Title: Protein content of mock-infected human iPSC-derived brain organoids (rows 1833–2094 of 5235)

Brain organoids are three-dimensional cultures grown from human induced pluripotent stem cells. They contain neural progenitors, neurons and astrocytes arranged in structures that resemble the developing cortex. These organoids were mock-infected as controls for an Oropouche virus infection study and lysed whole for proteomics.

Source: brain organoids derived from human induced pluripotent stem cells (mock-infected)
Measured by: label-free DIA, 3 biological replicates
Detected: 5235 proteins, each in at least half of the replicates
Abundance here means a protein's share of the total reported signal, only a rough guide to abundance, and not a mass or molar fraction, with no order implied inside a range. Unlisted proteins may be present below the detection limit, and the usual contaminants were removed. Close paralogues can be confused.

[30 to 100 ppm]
Acetyl-CoA carboxylase 1 (ACACA) [Q13085]
Long-chain-fatty-acid--CoA ligase 1 (ACSL1) [P33121]
Actin-related protein 10 (ACTR10) [Q9NZ32]
Adenylosuccinate synthetase isozyme 2 (ADSS2) [P30520]
N(4)-(beta-N-acetylglucosaminyl)-L-asparaginase (AGA) [P20933]
Neuroblast differentiation-associated protein AHNAK (AHNAK) [Q09666]
A-kinase anchor protein 12 (AKAP12) [Q02952]
Annexin A11 (ANXA11) [P50995]
Annexin A4 (ANXA4) [P09525]
Annexin A7 (ANXA7) [P20073]
AP-1 complex subunit gamma-1 (AP1G1) [O43747]
AP-3 complex subunit beta-1 (AP3B1) [O00203]
DCC-interacting protein 13-alpha (APPL1) [Q9UKG1]
AT-rich interactive domain-containing protein 1A (ARID1A) [O14497]
Actin-related protein 2/3 complex subunit 5-like protein (ARPC5L) [Q9BPX5]
Transcriptional regulator ATRX (ATRX) [P46100]
Ataxin-2-like protein (ATXN2L) [Q8WWM7]
Basal cell adhesion molecule (BCAM) [P50895]
Branched-chain-amino-acid aminotransferase, cytosolic (BCAT1) [P54687]
UPF0488 protein C8orf33 (C8orf33) [Q9H7E9]
Calmodulin-regulated spectrin-associated protein 3 (CAMSAP3) [Q9P1Y5]
E3 ubiquitin-protein ligase CBL (CBL) [P22681]
Vacuolar fusion protein CCZ1 homolog B (CCZ1B/CCZ1) [P86790]
OX-2 membrane glycoprotein (CD200) [P41217]
CDP-diacylglycerol--inositol 3-phosphatidyltransferase (CDIPT) [O14735]
Cyclin-dependent kinase 11B (CDK11B) [P21127]
CUGBP Elav-like family member 1 (CELF1) [Q92879]
Craniofacial development protein 1 (CFDP1) [Q9UEE9]
Protein cholesin (CHLSN) [Q9BRJ6]
Cysteine and histidine-rich domain-containing protein 1 (CHORDC1) [Q9UHD1]
Probable cytosolic iron-sulfur protein assembly protein CIAO1 (CIAO1) [O76071]
CDGSH iron-sulfur domain-containing protein 2 (CISD2) [Q8N5K1]
ATP-dependent clpX-like chaperone, mitochondrial (CLPX) [O76031]
CB1 cannabinoid receptor-interacting protein 1 (CNRIP1) [Q96F85]
Coatomer subunit epsilon (COPE) [O14579]
COP9 signalosome complex subunit 5 (COPS5) [Q92905]
Cytochrome c oxidase assembly protein COX20, mitochondrial (COX20) [Q5RI15]
Cyclic AMP-responsive element-binding protein 1 (CREB1) [P16220]
Casein kinase I isoform epsilon (CSNK1E) [P49674]
Casein kinase II subunit alpha' (CSNK2A2) [P19784]
Catenin alpha-2 (CTNNA2) [P26232]
Beta-catenin-like protein 1 (CTNNBL1) [Q8WYA6]
Cullin-1 (CUL1) [Q13616]
Spliceosome-associated protein CWC15 homolog (CWC15) [Q9P013]
Nucleolar RNA helicase 2 (DDX21) [Q9NR30]
ATP-dependent RNA helicase DDX42 (DDX42) [Q86XP3]
Decreased expression in renal and prostate cancer protein (DERPC) [P0CG12]
Dehydrogenase/reductase SDR family member 11 (DHRS11) [Q6UWP2]
Dehydrogenase/reductase SDR family member 7 (DHRS7) [Q9Y394]
Exosome complex exonuclease RRP44 (DIS3) [Q9Y2L1]
H/ACA ribonucleoprotein complex subunit DKC1 (DKC1) [O60832]
Protein DPCD (DPCD) [Q9BVM2]
Enoyl-CoA delta isomerase 2 (ECI2) [O75521]
Enhancer of mRNA-decapping protein 3 (EDC3) [Q96F86]
Translation initiation factor eIF2B subunit alpha (EIF2B1) [Q14232]
Eukaryotic translation initiation factor 4E type 2 (EIF4E2) [O60573]
Endoplasmic reticulum membrane protein complex subunit 7 (EMC7) [Q9NPA0]
EPM2A-interacting protein 1 (EPM2AIP1) [Q7L775]
ERO1-like protein alpha (ERO1A) [Q96HE7]
Exocyst complex component 1 (EXOC1) [Q9NV70]
F-box only protein 7 (FBXO7) [Q9Y3I1]
F-box/WD repeat-containing protein 9 (FBXW9) [Q5XUX1]
Peptidyl-prolyl cis-trans isomerase FKBP8 (FKBP8) [Q14318]
Flotillin-1 (FLOT1) [O75955]
Fragile X messenger ribonucleoprotein 1 (FMR1) [Q06787]
FSD1-like protein (FSD1L) [Q9BXM9]
Ferritin heavy chain (FTH1) [P02794]
Ferritin light chain (FTL) [P02792]
Tissue alpha-L-fucosidase (FUCA1) [P04066]
Lysosomal alpha-glucosidase (GAA) [P10253]
Transcriptional repressor p66-beta (GATAD2B) [Q8WXI9]
Glutamate--cysteine ligase regulatory subunit (GCLM) [P48507]
Gem-associated protein 5 (GEMIN5) [Q8TEQ6]
Mannose-1-phosphate guanylyltransferase catalytic subunit beta (GMPPB) [Q9Y5P6]
GMP reductase 2 (GMPR2) [Q9P2T1]
Glutamate-rich WD repeat-containing protein 1 (GRWD1) [Q9BQ67]
Glutathione S-transferase kappa 1 (GSTK1) [Q9Y2Q3]
GTP-binding protein 1 (GTPBP1) [O00178]
Histone acetyltransferase type B catalytic subunit (HAT1) [O14929]
Protein deacetylase HDAC6 (HDAC6) [Q9UBN7]
Haloacid dehalogenase-like hydrolase domain-containing protein 3 (HDHD3) [Q9BSH5]
Heme-binding protein 1 (HEBP1) [Q9NRV9]
Beta-hexosaminidase subunit beta (HEXB) [P07686]
Hepatocyte growth factor-regulated tyrosine kinase substrate (HGS) [O14964]
Protein Hook homolog 3 (HOOK3) [Q86VS8]
IgLON family member 5 (IGLON5) [A6NGN9]
2-hydroxyacyl-CoA lyase 2 (ILVBL) [A1L0T0]
Lysine-specific demethylase 4B (KDM4B) [O94953]
Kinesin-like protein KIF21A (KIF21A) [Q7Z4S6]
Importin subunit alpha-1 (KPNA2) [P52292]
Importin subunit alpha-7 (KPNA6) [O60684]
LanC-like protein 2 (LANCL2) [Q9NS86]
Leucine carboxyl methyltransferase 1 (LCMT1) [Q9UIC8]
LIM domain-binding protein 1 (LDB1) [Q86U70]
Mitochondrial proton/calcium exchanger protein (LETM1) [O95202]
DNA ligase 1 (LIG1) [P18858]
DNA ligase 3 (LIG3) [P49916]
VIP36-like protein (LMAN2L) [Q9H0V9]
Prolow-density lipoprotein receptor-related protein 1 (LRP1) [Q07954]
Alpha-2-macroglobulin receptor-associated protein (LRPAP1) [P30533]
Leucine-rich repeat-containing protein 57 (LRRC57) [Q8N9N7]
E3 ubiquitin-protein ligase LRSAM1 (LRSAM1) [Q6UWE0]
Protein LSM14 homolog A (LSM14A) [Q8ND56]
Protein LZIC (LZIC) [Q8WZA0]
m-AAA protease-interacting protein 1, mitochondrial (MAIP1) [Q8WWC4]
Lysosomal alpha-mannosidase (MAN2B1) [O00754]
Dual specificity mitogen-activated protein kinase kinase 1 (MAP2K1) [Q02750]
Mitogen-activated protein kinase kinase kinase kinase 4 (MAP4K4) [O95819]
Membrane-bound acylglycerophosphatidylinositol O-acyltransferase MBOAT7 (MBOAT7) [Q96N66]
Methylcrotonoyl-CoA carboxylase beta chain, mitochondrial (MCCC2) [Q9HCC0]
Mediator of DNA damage checkpoint protein 1 (MDC1) [Q14676]
Methionine aminopeptidase 1 (METAP1) [P53582]
Multiple inositol polyphosphate phosphatase 1 (MINPP1) [Q9UNW1]
Myelin protein zero-like protein 1 (MPZL1) [O95297]
Large ribosomal subunit protein mL43 (MRPL43) [Q8N983]
Small ribosomal subunit protein bS1m (MRPS28) [Q9Y2Q9]
Small ribosomal subunit protein mS34 (MRPS34) [P82930]
mRNA turnover protein 4 homolog (MRTO4) [Q9UKD2]
Metastasis-associated protein MTA1 (MTA1) [Q13330]
Methionine synthase (MTR) [Q99707]
Myosin-14 (MYH14) [Q7Z406]
Condensin complex subunit 2 (NCAPH) [Q15003]
Nuclear receptor coactivator 2 (NCOA2) [Q15596]
Nuclear receptor coactivator 5 (NCOA5) [Q9HCD5]
Protein NDRG3 (NDRG3) [Q9UGV2]
NADH dehydrogenase [ubiquinone] 1 alpha subcomplex subunit 10, mitochondrial (NDUFA10) [O95299]
NADH dehydrogenase [ubiquinone] 1 alpha subcomplex subunit 5 (NDUFA5) [Q16718]
NADH dehydrogenase [ubiquinone] 1 beta subcomplex subunit 10 (NDUFB10) [O96000]
NADH dehydrogenase [ubiquinone] 1 beta subcomplex subunit 4 (NDUFB4) [O95168]
NADH dehydrogenase [ubiquinone] 1 subunit C2 (NDUFC2) [O95298]
E3 ubiquitin-protein ligase NEDD4-like (NEDD4L) [Q96PU5]
Negative elongation factor B (NELFB) [Q8WX92]
Neogenin (NEO1) [Q92859]
Na(+)/H(+) exchange regulatory cofactor NHE-RF1 (NHERF1) [O14745]
NHL repeat-containing protein 2 (NHLRC2) [Q8NBF2]
Nucleolar and coiled-body phosphoprotein 1 (NOLC1) [Q14978]
RNA-binding protein Nova-2 (NOVA2) [Q9UNW9]
NAD(P)H dehydrogenase [quinone] 1 (NQO1) [P15559]
Nuclear receptor-binding protein (NRBP1) [Q9UHY1]
Cytosolic Fe-S cluster assembly factor NUBP2 (NUBP2) [Q9Y5Y2]
NudC domain-containing protein 1 (NUDCD1) [Q96RS6]
NudC domain-containing protein 3 (NUDCD3) [Q8IVD9]
U8 snoRNA-decapping enzyme (NUDT16) [Q96DE0]
Nuclear pore complex protein Nup50 (NUP50) [Q9UKX7]
Nuclear pore complex protein Nup98-Nup96 (NUP98) [P52948]
Oxysterol-binding protein 1 (OSBP) [P22059]
Oxysterol-binding protein-related protein 1 (OSBPL1A) [Q9BXW6]
Homeobox protein OTX2 (OTX2) [P32243]
Protein kinase C and casein kinase substrate in neurons protein 2 (PACSIN2) [Q9UNF0]
Palladin (PALLD) [Q8WX93]
Paralemmin-1 (PALM) [O75781]
Propionyl-CoA carboxylase beta chain, mitochondrial (PCCB) [P05166]
PDZ and LIM domain protein 4 (PDLIM4) [P50479]
Astrocytic phosphoprotein PEA-15 (PEA15) [Q15121]
Peflin (PEF1) [Q9UBV8]
Geranylgeranyl transferase type-1 subunit beta (PGGT1B) [P53609]
Glucose 1,6-bisphosphate synthase (PGM2L1) [Q6PCE3]
Phosphoacetylglucosamine mutase (PGM3) [O95394]
Phosphatidylinositol-binding clathrin assembly protein (PICALM) [Q13492]
GPI-anchor transamidase component PIGT (PIGT) [Q969N2]
Serine/threonine-protein kinase N2 (PKN2) [Q16513]
Phospholipase A-2-activating protein (PLAA) [Q9Y263]
Pleckstrin homology domain-containing family O member 2 (PLEKHO2) [Q8TD55]
Mitochondrial-processing peptidase subunit beta (PMPCB) [O75439]
GDP-fucose protein O-fucosyltransferase 1 (POFUT1) [Q9H488]
Phosphopantothenate--cysteine ligase (PPCS) [Q9HAB8]
Peptidyl-prolyl cis-trans isomerase F, mitochondrial (PPIF) [P30405]
Peptidyl-prolyl cis-trans isomerase-like 3 (PPIL3) [Q9H2H8]
Protein phosphatase 1B (PPM1B) [O75688]
Nuclear inhibitor of protein phosphatase 1 (PPP1R8) [Q12972]
Polyglutamine-binding protein 1 (PQBP1) [O60828]
Guanine nucleotide-exchange factor SEC12 (PREB) [Q9HCU5]
cAMP-dependent protein kinase type I-alpha regulatory subunit (PRKAR1A) [P10644]
U4/U6 small nuclear ribonucleoprotein Prp4 (PRPF4) [O43172]
Protein PRRC2C (PRRC2C) [Q9Y520]
Prosaposin (PSAP) [P07602]
Proteasome activator complex subunit 3 (PSME3) [P61289]
Phosphoserine phosphatase (PSPH) [P78330]
Polypyrimidine tract-binding protein 3 (PTBP3) [O95758]
Receptor-type tyrosine-protein phosphatase zeta (PTPRZ1) [P23471]
Ras-related protein Rab-8A (RAB8A) [P61006]
Double-strand-break repair protein rad21 homolog (RAD21) [O60216]
Ran-binding protein 3 (RANBP3) [Q9H6Z4]
Ribonucleoprotein PTB-binding 1 (RAVER1) [Q8IY67]
RNA-binding protein 3 (RBM3) [P98179]
E3 ubiquitin-protein ligase RBX1 (RBX1) [P62877]
Receptor expression-enhancing protein 6 (REEP6) [Q96HR9]
GTP-binding protein Rheb (RHEB) [Q15382]
Aminopeptidase B (RNPEP) [Q9H4A4]
Replication protein A 70 kDa DNA-binding subunit (RPA1) [P27694]
RNA polymerase II-associated protein 3 (RPAP3) [Q9H6T3]
Ribosomal L1 domain-containing protein 1 (RSL1D1) [O76021]
Protein S100-A9 (S100A9) [P06702]
Sorting and assembly machinery component 50 homolog (SAMM50) [Q9Y512]
NAD(+) hydrolase SARM1 (SARM1) [Q6SZW1]
Ribosome maturation protein SBDS (SBDS) [Q9Y3A5]
Secretory carrier-associated membrane protein 4 (SCAMP4) [Q969E2]
Stearoyl-CoA desaturase 5 (SCD5) [Q86SK9]
Protein transport protein Sec61 subunit gamma (SEC61G) [P60059]
Selenoprotein F (SELENOF) [O60613]
Vesicle transport protein SFT2C (SFT2D3) [Q587I9]
Sideroflexin-4 (SFXN4) [Q6P4A7]
Adapter SH3BGRL (SH3BGRL) [O75368]
SH3 and PX domain-containing protein 2B (SH3PXD2B) [A1X283]
Serine hydroxymethyltransferase, cytosolic (SHMT1) [P34896]
Sedoheptulokinase (SHPK) [Q9UHJ6]
NAD-dependent protein deacetylase sirtuin-2 (SIRT2) [Q8IXJ6]
Superkiller complex protein 8 (SKIC8) [Q9GZS3]
Mothers against decapentaplegic homolog 2 (SMAD2) [Q15796]
Small acidic protein (SMAP) [O00193]
Alpha-synuclein (SNCA) [P37840]
Vacuolar-sorting protein SNF8 (SNF8) [Q96H20]
Sorting nexin-5 (SNX5) [Q9Y5X3]
Transcription factor SOX-2 (SOX2) [P48431]
C-Jun-amino-terminal kinase-interacting protein 4 (SPAG9) [O60271]
Spectrin beta chain, non-erythrocytic 2 (SPTBN2) [O15020]
SLIT-ROBO Rho GTPase-activating protein 2 (SRGAP2) [O75044]
Signal recognition particle subunit SRP54 (SRP54) [P61011]
Serine racemase (SRR) [Q9GZT4]
Serine/arginine-rich splicing factor 5 (SRSF5) [Q13243]
Double-stranded RNA-binding protein Staufen homolog 1 (STAU1) [O95793]
Stromal interaction molecule 1 (STIM1) [Q13586]
Striatin (STRN) [O43815]
Dolichyl-diphosphooligosaccharide--protein glycosyltransferase subunit STT3A (STT3A) [P46977]
Deoxyribonuclease TATDN3 (TATDN3) [Q17R31]
Tax1-binding protein 3 (TAX1BP3) [O14907]
TBC1 domain family member 15 (TBC1D15) [Q8TC07]
TRPM8 channel-associated factor 1 (TCAF1) [Q9Y4C2]
Threonine synthase-like 1 (THNSL1) [Q8IYQ7]
Thymocyte nuclear protein 1 (THYN1) [Q9P016]
Transmembrane protein 33 (TMEM33) [P57088]
Tumor protein p53-inducible protein 11 (TP53I11) [O14683]
Tripeptidyl-peptidase 2 (TPP2) [P29144]
Tetratricopeptide repeat protein 7B (TTC7B) [Q86TV6]
Tubulin gamma-1 chain (TUBG1) [P23258]
Gamma-tubulin complex component 2 (TUBGCP2) [Q9BSJ2]
Terminal uridylyltransferase 4 (TUT4) [Q5TAX3]
Twinfilin-1 (TWF1) [Q12792]
Twinfilin-2 (TWF2) [Q6IBS0]
Ubiquitin-like modifier-activating enzyme 5 (UBA5) [Q9GZZ9]
Ubiquitin conjugation factor E4 B (UBE4B) [O95155]
Ubiquitin-like protein 5 (UBL5) [Q9BZL1]
Uridine 5'-monophosphate synthase (UMPS) [P11172]
Protein unc-119 homolog B (UNC119B) [A6NIH7]
Protein unc-13 homolog B (UNC13B) [O14795]
Cytochrome b-c1 complex subunit 7 (UQCRB) [P14927]
Ubiquitin carboxyl-terminal hydrolase 10 (USP10) [Q14694]
Ubiquitin carboxyl-terminal hydrolase 39 (USP39) [Q53GS9]
Ubiquitin carboxyl-terminal hydrolase 9X (USP9X) [Q93008]
Protein VAC14 homolog (VAC14) [Q08AM6]
Vesicle-associated membrane protein 2 (VAMP2) [P63027]
Vacuolar protein-sorting-associated protein 25 (VPS25) [Q9BRG1]
Vacuolar protein sorting-associated protein 45 (VPS45) [Q9NRW7]
WD repeat-containing protein 37 (WDR37) [Q9Y2I8]
WD repeat-containing protein 5 (WDR5) [P61964]
WD repeat-containing protein 82 (WDR82) [Q6UXN9]
Pre-mRNA-splicing factor SYF1 (XAB2) [Q9HCS7]
Exportin-7 (XPO7) [Q9UIA9]
DNA repair protein XRCC1 (XRCC1) [P18887]
YLP motif-containing protein 1 (YLPM1) [P49750]
ATP-dependent zinc metalloprotease YME1L1 (YME1L1) [Q96TA2]
Zinc finger Ran-binding domain-containing protein 2 (ZRANB2) [O95218]